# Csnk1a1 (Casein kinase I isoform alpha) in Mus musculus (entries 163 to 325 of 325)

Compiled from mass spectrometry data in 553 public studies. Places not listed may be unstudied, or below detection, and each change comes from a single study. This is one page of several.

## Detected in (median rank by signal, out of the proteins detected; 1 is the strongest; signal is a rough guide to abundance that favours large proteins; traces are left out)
• pancreatic islets	rank 2500 of 7200 (4 studies, 2200 to 3600)
• kidney	rank 2300 of 5800 (18 studies, middle half 1800 to 2700)
• T cells	rank 2300 of 6100 (3 studies, 2000 to 2500)
• lung tumor-derived cells	rank 1300 of 2000 (1 study)
• diaphragm	rank 2300 of 6100 (1 study)
• intestine	rank 2700 of 7800 (2 studies, 2000 to 3300)
• ovary	rank 2500 of 6900 (2 studies, 1600 to 3400)
• brainstem	rank 2100 of 5000 (2 studies, 1500 to 2800)
• liver sinusoidal endothelial cells	rank 2500 of 6500 (1 study)
• bone marrow pro/pre-B cells	rank 2000 of 4200 (1 study)
• nucleus pulposus	rank 2000 of 4300 (1 study)
• full-grown oocytes	rank 1800 of 3400 (1 study)
• cardiac endothelial cells	rank 1400 of 2100 (1 study)
• Th17 cells	rank 2100 of 4600 (2 studies, 1600 to 2500)
• microglia	rank 2400 of 6200 (7 studies, 1600 to 4100)
• blood basophils	rank 1900 of 3700 (1 study)
• mixed forebrain culture	rank 1800 of 3300 (1 study)
• dentate gyrus	rank 2100 of 4700 (1 study)
• glomerulus	rank 2000 of 4200 (5 studies, 1600 to 2800)
• MutuDC cells	rank 2500 of 6400 (1 study)
• liver	rank 2300 of 5400 (57 studies, middle half 2100 to 2700)
• sciatic nerve	rank 2600 of 6700 (4 studies, 2000 to 3200)
• LLC cells	rank 2300 of 5500 (1 study)
• Pfa1 cells	rank 2000 of 4100 (1 study)
• bone marrow-derived macrophages	rank 2500 of 6200 (7 studies, 1700 to 3000)
• kidney tubules	rank 2500 of 6100 (2 studies, 2200 to 2700)
• heart	rank 2200 of 4800 (15 studies, middle half 1900 to 2400)
• preCFU-E bone marrow progenitors	rank 2100 of 4400 (1 study)
• lung tumor	rank 2200 of 5000 (2 studies, 1800 to 2700)
• pericytes	rank 2300 of 5000 (1 study)
• Hoxb8-FL cells	rank 1600 of 2600 (1 study)
• mast cells	rank 2600 of 6600 (1 study)
• gonadal white adipocytes	rank 2800 of 7600 (1 study)
• C2C12 myotubes	rank 2000 of 3800 (3 studies, 990 to 2100)
• MH22a cells	rank 2500 of 6300 (1 study)
• N9 microglia	rank 2500 of 6300 (1 study)
• hippocampal graft (Homo sapiens with Mus musculus)	rank 2800 of 7600 (1 study)
• hippocampus	rank 2300 of 5100 (26 studies, middle half 1900 to 2800)
• brain	rank 2500 of 5900 (29 studies, middle half 2000 to 2700)
• AML cells	rank 2400 of 5600 (1 study)
• muscle satellite cells	rank 1700 of 2700 (1 study)
• Ba/F3 cells	rank 2400 of 5300 (2 studies, 1900 to 2800)
• gonadal adipose tissue	rank 2600 of 6400 (1 study)
• immortalized bone marrow-derived macrophages	rank 2500 of 5700 (2 studies, 2200 to 2700)
• olfactory bulb	rank 2400 of 5200 (2 studies, 1600 to 3200)
• lens fiber cells	rank 1600 of 2300 (1 study)
• bEnd.3 cells	rank 2400 of 5300 (2 studies, 2300 to 2600)
• left ventricle	rank 2300 of 4900 (4 studies, 1500 to 2800)
• skeletal muscle	rank 2000 of 3700 (8 studies, middle half 1700 to 2200)
• cortico-hippocampal neurons	rank 2100 of 3800 (1 study)
• cortical cultures	rank 2200 of 4200 (1 study)
• activated splenocytes	rank 2500 of 5000 (1 study)
• NCU10K cells	rank 2100 of 3600 (1 study)
• right ventricle	rank 2400 of 4900 (3 studies, 1500 to 2700)
• spinal cord	rank 2500 of 5300 (2 studies, 2100 to 2900)
• forebrain	rank 3000 of 7600 (1 study)
• cerebral cortex	rank 2500 of 5000 (11 studies, middle half 2200 to 2700)
• kidney medullary cells	rank 2300 of 4200 (1 study)
• liver-recruited macrophages	rank 2400 of 4600 (1 study)
• cortical cultures (Mus musculus with Human alphaherpesvirus 1)	rank 2300 of 4100 (1 study)
• peritoneal macrophages	rank 3000 of 6800 (1 study)
• lineage-negative bone marrow cells	rank 2300 of 4000 (1 study)
• lung fibroblasts	rank 3000 of 7100 (1 study)
• lens	rank 2000 of 3100 (2 studies, 1800 to 2200)
• granulosa cells	rank 2100 of 3200 (1 study)
• naive CD8+ T cells	rank 2500 of 4700 (2 studies, 2400 to 2700)
• brown adipose tissue	rank 2800 of 5600 (6 studies, 1600 to 3800)
• mIMCD-3 cells	rank 2600 of 5100 (2 studies, 2100 to 3200)
• embryonic cerebral cortex	rank 2900 of 6200 (2 studies, 2500 to 3300)
• Hoxb8 progenitor cells	rank 2600 of 4800 (1 study)
• CGR8 cells	rank 2900 of 6000 (1 study)
• corpus callosum	rank 2700 of 5100 (2 studies, 2500 to 2900)
• bone marrow neutrophils	rank 2400 of 4100 (2 studies)
• prefrontal cortex	rank 2700 of 5100 (3 studies, 2500 to 3000)
• lung neutrophils	rank 2400 of 4000 (2 studies, 1900 to 2800)
• epididymal white adipose tissue	rank 2800 of 5500 (4 studies, 2300 to 3400)
• hypothalamus	rank 3100 of 6700 (4 studies, 2700 to 3200)
• cortex	rank 3100 of 6700 (1 study)
• preMegE bone marrow progenitors	rank 2500 of 4200 (1 study)
• synovial fluid cells	rank 2100 of 3100 (1 study)
• pre-B cells	rank 2100 of 3100 (1 study)
• reprogrammed hepatocytes	rank 2400 of 3800 (1 study)
• calvaria	rank 2700 of 4600 (1 study)
• subcutaneous white adipose tissue	rank 3400 of 7100 (2 studies, 2800 to 4000)
• nucleus accumbens	rank 2900 of 5400 (1 study)
• striatum	rank 3300 of 6500 (5 studies, 1700 to 4100)
• pelvis	rank 3200 of 6100 (1 study)
• skin fibroblasts	rank 3000 of 5400 (1 study)
• naive CD4+ T cells	rank 2500 of 3800 (2 studies, 2100 to 2900)
• circle of Willis	rank 2600 of 4000 (1 study)
• peritoneal exudate cells	rank 2900 of 4700 (1 study)
• forearm bone	rank 3300 of 6400 (1 study)
• peritoneal mast cells	rank 2800 of 4700 (1 study)
• Hoxb8-derived neutrophils	rank 2700 of 3900 (1 study)
• cancer-associated fibroblasts	rank 3300 of 5500 (1 study)
• E0771 cells	rank 3500 of 6000 (1 study)
• splenic red pulp macrophages	rank 3700 of 6400 (1 study)
• femur	rank 3800 of 6200 (1 study)

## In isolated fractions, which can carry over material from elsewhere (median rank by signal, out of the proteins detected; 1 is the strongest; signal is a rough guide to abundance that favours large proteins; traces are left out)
• leptotene/zygotene spermatocytes, chromatin	rank 240 of 1700 (1 study)
• blood plasma, extracellular vesicles	rank 240 of 1500 (1 study)
• liver, extracellular matrix	rank 430 of 2800 (1 study)
• pachytene/diplotene/diakinesis spermatocytes, chromatin	rank 390 of 2000 (1 study)
• B16-F10 cells, protein aggregates	rank 350 of 1400 (1 study)
• embryonic stem cells, chromatin	rank 770 of 6100 (2 studies, 650 to 890)
• B16-F10 cells, extracellular vesicles	rank 370 of 1300 (1 study)
• cerebral cortex, cytosol	rank 1100 of 8200 (1 study)
• pluripotent stem cells, chromatin	rank 900 of 5600 (1 study)
• T-cell blasts, exosomes	rank 710 of 3500 (1 study)
• hippocampus, cytosol	rank 1100 of 7800 (1 study)
• C2C12 cells, nucleus	rank 960 of 5800 (1 study)
• cerebral cortex, synaptosomes	rank 1200 of 8100 (1 study)
• retina, membranes	rank 910 of 4200 (1 study)
• embryonic stem cells, nuclear extract	rank 890 of 3800 (1 study)
• hippocampus, synaptosomes	rank 1200 of 6600 (2 studies, 1200 to 1300)
• heart left ventricle, soluble fraction	rank 920 of 3800 (1 study)
• epiblast stem cells, chromatin	rank 1000 of 4000 (1 study)
• bone marrow, cytoplasm	rank 1500 of 7300 (1 study)
• embryonic stem cells, nucleus	rank 1300 of 5400 (2 studies, 1000 to 1700)
• C2C12 cells, cytoplasm	rank 1500 of 6900 (1 study)
• cortical neuron soma, soma	rank 1400 of 5800 (1 study)
• small intestinal epithelial cells, cytosol	rank 1400 of 4900 (1 study)
• cortical neuron neurites, neurites	rank 1300 of 4500 (1 study)
• lung, nuclear extract	rank 1700 of 7400 (1 study)
• cerebral cortex, synaptoneurosomes	rank 2300 of 8600 (1 study)
• brain microvessels, microvascular fragments	rank 2400 of 9100 (1 study)

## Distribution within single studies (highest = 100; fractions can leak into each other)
• thymus 100, spleen 65, lung 50
• large intestine 100, stomach 89, lung 76, bone marrow 72, down to liver 28
• paw skin 100, dorsal root ganglion 17, sciatic nerve 13, dorsal spinal cord 12
• fractions of 4T1 cells: small extracellular vesicles 100, blebbisomes 55, large extracellular vesicles 49, 2800 g pellet 35, down to motile vesicles 30

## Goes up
• membrane fraction of bone marrow cells from INR leukemic mice co-cultured with bone marrow endothelial cells | Compound 27 Elovl1 inhibitor (7 days) vs vehicle | 2.9× (n=3)
• NP-40 soluble fraction of left ventricles of 14-17 week old mice | Rbm20 P635L knock-in vs wild type | 1.3× (n=6)
• naive CD4+ T cells purified from spleens of mice | 24 h activation with anti-CD3/CD28 vs resting, young mice | 2× (n=3)

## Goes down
• blastocysts from C57BL/6J female x PWK/PhJ male mice, cultured in vitro from 8-cell embryos vs full-grown oocytes of C57BL/6J female mice | blastocyst vs full-grown oocyte | 2.9× (n=2)
• brain of C57BL/6J mice | 4 weeks vs 1 week of age | 1.5× (n=9)
• C2C12 mouse myotubes | sorafenib vs DMSO | 2× (n=3)
• EpCAM+ colonic epithelial cells sorted from distal colon of C57BL/6 mice | wild-type C. rodentium-attached cells (6 dpi) vs uninfected | 1.3× (n=3)
• kidney of adult male C57Bl6 mice | 30% caloric restriction vs ad libitum feeding, both with vehicle | quantified only in ad libitum (n=5)
• lung of mice | Bothrops jararaca venom (24 h) vs saline | 2.1× (n=6)
• matrix vesicles isolated from extracellular matrix of MC3T3-E1 mouse osteoblast cultures | day 21 vs day 7 of osteogenic differentiation | 2.1× (n=3)
• polysome fraction from neocortex of CD-1 mice | E17 vs E15.5 | 2× (n=3)
• mouse NIH-3T3 fibroblasts | valinomycin with oleic acid vs valinomycin alone | 12× (n=3)
• mouse NIH/3T3 fibroblasts | cycloheximide vs control | 1.5× (n=4)
• testis of 11-month-old male mice | human aromatase overexpression (AROM+) vs wild type | 2.1× (n=3)
• testes of adult mice | Mov10l1 conditional knockout vs littermate control | 2.3× (n=5)
• testis of six-week-old male C57 mice | NHWD870 (4 mg/kg, 3 weeks) vs untreated | 1.4× (n=3)

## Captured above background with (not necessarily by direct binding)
• BCR-ABL1 transformed mouse pre-B leukemia cells with Ikzf1 and Ikzf3 dual CRISPR knockout, anti-beta-catenin pull-downs vs BCR-ABL1 transformed mouse pre-B leukemia cells with Ikzf1 and Ikzf3 dual CRISPR knockout, anti-IgG control pull-downs | anti-beta-catenin pull-down vs IgG control pull-down, in Ikzf1/Ikzf3 knockout cells | quantified only in KO beta-catenin IP (n=3)
• streptavidin pull-downs of biotinylated proteins from mouse cortical neurons | PSD95 turboID vs cytosolic turboID | 2.4× (n=2)
• nuclear extracts of mouse embryonic stem cells incubated with beads | Klf2 pull-down vs control pull-down | 3.2× (n=2, technical repeats)
• biotinylated proteins captured from hippocampal CA1 pyramidal neurons of mice | PSD95 intrabody-TurboID vs control TurboID, AppNL-G-F mice, 1 month | 2.4× (n=4)
• biotinylated proteins captured from hippocampal CA1 of mice | PSD95-TurboID in stratum oriens vs control TurboID | 3× (n=4)
• biotinylated proteins captured from hippocampal CA1 of mice | PSD95-TurboID in stratum radiatum vs control TurboID | 3.4× (n=4)

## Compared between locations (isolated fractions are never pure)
• extracellular vesicles from mouse 4T1 breast cancer cells | MoVes vs small EVs | 3× lower (n=3)
• extracellular vesicles from mouse 4T1 breast cancer cells | MoVes vs large EVs | 1.9× lower (n=3)
• Mus musculus | brain capillary fraction vs whole brain lysate | 2.4× higher (n=4)
• heart tissue of mice | left atrium vs left ventricle | 1.8× higher (n=3)
• heart tissue of mice | right atrium vs right ventricle | 1.6× higher (n=3)
• Mus musculus T-cell blasts | exosomes vs parental cell lysate | 5× higher (n=3)

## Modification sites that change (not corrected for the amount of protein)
• T321 phosphorylation (Q8BK63): mouse Ba/F3 pro-B cells expressing JAK2 | ruxolitinib and EPO vs EPO alone, wild-type JAK2 | 2.3× lower (n=4)
• T321 phosphorylation (P48729): Erk1-knockout, Erk2-null mouse embryonic stem cells expressing analogue-sensitive Erk2 Q103A and inducible cRAF-ErT2 | 4OHT induction of cRAF-ErT2 (2 h) vs non-induced, both with DMSO | 2× higher (n=3)
• T321 phosphorylation (P48729): Erk1-knockout, Erk2-null mouse embryonic stem cells expressing analogue-sensitive Erk2 Q103A and inducible cRAF-ErT2 | 1-NM-PP1 vs DMSO pretreatment, both with 4OHT induction | 1.5× lower (n=3)
• T321 phosphorylation (Q8BK63): hippocampus of adult male C57BL/6N mice | pilocarpine-induced status epilepticus vs mock treatment, both 4 h after, diazepam given to both | 1.3× lower (n=4)
• T321 phosphorylation (Q8BK63): mouse NIH3T3 cell clones stably expressing human Erk1 | day 3 vs day 1 after plating, wild-type Erk1 | 3.3× lower (n=3)
• T321 phosphorylation (Q8BK63): mouse NIH3T3 cell clones stably expressing human Erk1 | day 3 vs day 1 after plating, Erk1 R84S | 4.5× lower (n=3)